== CDC123 (Cell division cycle protein 123 homolog), Chlorocebus sabaeus [A0A0D9RLF5] ==

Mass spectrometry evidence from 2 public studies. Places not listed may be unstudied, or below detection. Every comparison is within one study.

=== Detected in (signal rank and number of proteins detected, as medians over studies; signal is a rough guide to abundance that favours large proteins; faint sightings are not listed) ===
COS-7 cells; rank 2400 of 7900 (1 study)
Vero E6 cells; rank 3700 of 6100 (1 study)
Vero E6 cells (Chlorocebus sabaeus with Severe acute respiratory syndrome coronavirus 2); rank 3800 of 6100 (1 study)